IQ motif containing GTPase activating protein 1 (Iqgap1), Rattus norvegicus

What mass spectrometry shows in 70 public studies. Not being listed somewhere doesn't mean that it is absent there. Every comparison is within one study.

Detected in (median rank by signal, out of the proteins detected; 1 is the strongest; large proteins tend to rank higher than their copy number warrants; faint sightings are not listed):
  neurointermediate lobe of pituitary  #58 of 7400 (2 studies, 55 to 62)
  cardiomyocyte-neuron co-culture  #49 of 2500 (1 study)
  biotube graft  #48 of 1600 (1 study)
  thymus  #78 of 3800 (1 study)
  INS-1 cells  #90 of 5000 (1 study)
  cardiac fibroblasts  #84 of 2800 (1 study)
  NR8383 cells  #140 of 6000 (1 study)
  lung  #190 of 7600 (2 studies, 130 to 250)
  INS-1E cells  #190 of 6300 (2 studies, 17 to 360)
  C6 cells  #68 of 770 (1 study)
  astrocytes  #130 of 2200 (2 studies, 110 to 140)
  colon  #120 of 1800 (1 study)
  heart primordium  #250 of 7200 (1 study)
  R28 cells  #220 of 4200 (1 study)
  cardiomyocytes  #220 of 4000 (3 studies, 180 to 1400)
  RCS cells  #210 of 3400 (1 study)
  ovary  #190 of 2400 (1 study)
  cochlea  #220 of 2000 (1 study)
  Sertoli cells  #350 of 4400 (1 study)
  heart left ventricle  #340 of 3300 (3 studies, 200 to 1700)
  cultured neuronal cells  #480 of 6300 (1 study)
  left atrium  #460 of 5600 (1 study)
  skin  #170 of 780 (1 study)
  right atrium  #510 of 5700 (1 study)
  bone marrow mesenchymal stromal cells  #610 of 7300 (1 study)
  right ventricle  #560 of 5300 (1 study)
  primitive heart tube  #670 of 7100 (1 study)
  PC12 cells  #500 of 3700 (2 studies, 390 to 610)
  left ventricle  #620 of 5400 (1 study)
  bronchoalveolar lavage fluid  #190 of 470 (1 study)
  urine  #400 of 1900 (1 study)
  periodontal ligament  #130 of 190 (1 study)
  glomerulus  #770 of 6200 (1 study)
  submandibular gland  #740 of 4700 (1 study)
  kidney  #840 of 5100 (3 studies, 780 to 1200)
  intestinal fluid  #280 of 480 (1 study)
  skeletal muscle  #930 of 3400 (1 study)
  liver  #960 of 3600 (6 studies, 260 to 1600)
  kidney tubules  #1400 of 5900 (1 study)
  spermatids  #1300 of 4200 (1 study)
  heart  #1100 of 3300 (6 studies, 410 to 1500)
  trigeminal ganglion  #1400 of 4800 (1 study)
  testis  #1400 of 4400 (2 studies)
  cerebrospinal fluid  #670 of 990 (1 study)
  spermatocytes  #1500 of 4300 (1 study)
  frontal cortex  #1800 of 6700 (1 study)
  atrial cardiomyocytes  #1600 of 4400 (1 study)
  spinal cord  #2400 of 6700 (2 studies, 1900 to 2900)
  hippocampus  #2800 of 8000 (3 studies, 2200 to 3200)
  brain  #2800 of 6100 (2 studies, 2500 to 3100)
  medial prefrontal cortex  #2700 of 4500 (1 study)

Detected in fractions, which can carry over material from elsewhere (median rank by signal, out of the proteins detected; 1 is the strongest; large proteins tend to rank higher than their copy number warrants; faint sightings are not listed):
  INS-1E cells, cytoplasm  #100 of 6800 (1 study)
  L6 myoblasts, membranes  #180 of 6200 (1 study)
  spleen, extracellular matrix extract  #73 of 480 (1 study)
  right ventricle, mitochondria  #180 of 2500 (1 study)
  cultured neuronal cells, culture medium  #320 of 2900 (1 study)
  cardiomyocytes, membranes and myofilaments  #340 of 1500 (1 study)
  juxtamedullary renal cortex, depleted of abundant proteins  #340 of 1500 (1 study)
  outer renal cortex, depleted of abundant proteins  #340 of 1500 (1 study)
  INS-1E cells, membranes  #1500 of 9300 (1 study)
  INS-1E cells, nucleus  #2500 of 9300 (1 study)

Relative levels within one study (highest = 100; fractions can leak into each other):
  lung 100, kidney 36, skeletal muscle 24, testis 15
  fractions of INS-1E cells: cytoplasm 100, whole 24, membranes 4, nucleus 2

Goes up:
  angiotumoroid (tumor cells plus microvascular fragments) vs tumor cell spheroid [angiotumoroids of primary rat breast tumor cells co-cultured with adipose-derived microvascular fragments in low-attachment culture vs spheroids of primary rat breast tumor cells grown in low-attachment culture]: 1.8x (n=4)
  15 days vs day of myocardial infarction, untreated [heart tissue of rats]: 2.6x (n=3)
  Tbx18 transduction vs GFP transduction [neonatal rat ventricular myocytes in culture]: 2.5x (n=5)

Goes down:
  1 day of differentiation vs undifferentiated myoblasts [membrane-enriched fraction of rat L6 myoblast cell line differentiated into myotubes]: 1.4x (n=3)
  3 days of differentiation vs undifferentiated myoblasts [membrane-enriched fraction of rat L6 myoblast cell line differentiated into myotubes]: 2.1x (n=3)
  7-day myotubes vs undifferentiated myoblasts [membrane-enriched fraction of rat L6 myoblast cell line differentiated into myotubes]: 3.2x (n=3)

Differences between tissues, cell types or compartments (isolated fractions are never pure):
  C6 glioma cells vs astrocytes [Rattus norvegicus]: 1.6x higher (n=11)
  cardiac fibroblasts vs cardiomyocytes [Rattus norvegicus]: 2.3x higher (n=3)
  cytoplasm vs total lysate [Rattus norvegicus INS-1E cells]: 3x higher (n=3)
  membrane fraction vs total lysate [Rattus norvegicus INS-1E cells]: 6.3x lower (n=3)
  nucleus vs total lysate [Rattus norvegicus INS-1E cells]: 11x lower (n=3)
  kidney vs liver [Rattus norvegicus]: 2.4x higher (n=3)
  tubules vs glomeruli, after ex vivo perifusion [Rattus norvegicus]: 2.6x lower (n=3)
  lung vs kidney [Rattus norvegicus]: 2.6x higher (n=4)
  testis vs kidney [Rattus norvegicus]: 2.4x lower (n=4)